CELE_K02D7.1, Purine nucleoside phosphorylase in Caenorhabditis elegans [O61217]

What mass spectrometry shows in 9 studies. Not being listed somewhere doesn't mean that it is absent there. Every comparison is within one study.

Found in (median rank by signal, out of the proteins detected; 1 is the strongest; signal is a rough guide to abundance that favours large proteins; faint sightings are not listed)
whole body; #1200 of 4900 (4 studies, 580 to 1600)
larva; #1000 of 3300 (1 study)
whole organism; #1400 of 4100 (2 studies, 1200 to 1700)
young adult; #1900 of 5400 (1 study)
dauer larva; #1800 of 3100 (1 study)

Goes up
UV-B (60 mJ/cm2, 6 h) vs mock treatment [whole L1 larvae of Caenorhabditis elegans (wild type N2)]: 1.6× (n=5)
L3 larvae (exiting dauer) vs dauer larvae [whole daf-2(e1370) mutant Caenorhabditis elegans larvae]: 3.2× (n=3)
day 5 vs day 1 of adulthood, wild type [whole adult C. elegans worms]: 1.6× (n=4)
daf-2(e1370) vs wild type, both at day 15 of adulthood [whole adult C. elegans worms]: 1.6× (n=4)

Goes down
day 15 vs day 1 of adulthood, wild type [whole adult C. elegans worms]: 1.5× (n=4)